Bacillus subtilis Uncharacterized HTH-type transcriptional regulator YcgE (ycgE)

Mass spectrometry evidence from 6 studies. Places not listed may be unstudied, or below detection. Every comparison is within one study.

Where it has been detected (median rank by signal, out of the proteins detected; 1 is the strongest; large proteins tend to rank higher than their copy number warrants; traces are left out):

• cultured cells  rank 1100 of 1800 (4 studies, 980 to 1200)
• pellicle biofilm  rank 1500 of 2500 (1 study)

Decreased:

• 3% ethanol (60 min) vs untreated, in stressosome deletion strain — Bacillus subtilis PY79 cells with clean deletion of rsbRA-rsbS and all other stressosome components — quantified only in Deletion untreated (n=3)
• 20 h vs 8 h of biofilm growth — pellicle biofilm of Bacillus subtilis NCIB 3610 — 3.5-fold (n=3)
• 32 h vs 8 h of biofilm growth — pellicle biofilm of Bacillus subtilis NCIB 3610 — 3.9-fold (n=3)